**CL 72:4**

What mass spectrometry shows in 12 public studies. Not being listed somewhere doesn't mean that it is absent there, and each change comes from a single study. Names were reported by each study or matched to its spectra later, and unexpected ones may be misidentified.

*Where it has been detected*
retina (Mus musculus); 3 studies
Huh-7 Lok cells (Homo sapiens); 2 studies
sciatic nerve (Mus musculus); 2 studies
Huh7 cells (Homo sapiens); 1 study
GSC 8-11 cells (Homo sapiens); 1 study
BT-549 cells (Homo sapiens); 1 study
HT-1080 cells (Homo sapiens); 1 study
kidney (Mus musculus); 1 study
blood plasma (Mus musculus); 1 study
RAW264.7 cells (Mus musculus); 1 study
cultured cells (Mycoplasma mycoides); 1 study
colon (Rattus norvegicus); 1 study
intestinal neoplasm (Rattus norvegicus); 1 study

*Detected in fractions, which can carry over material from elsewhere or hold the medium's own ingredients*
RAW264.7 cells, mitochondria (Mus musculus); 1 study
RAW264.7 cells, nucleus (Mus musculus); 1 study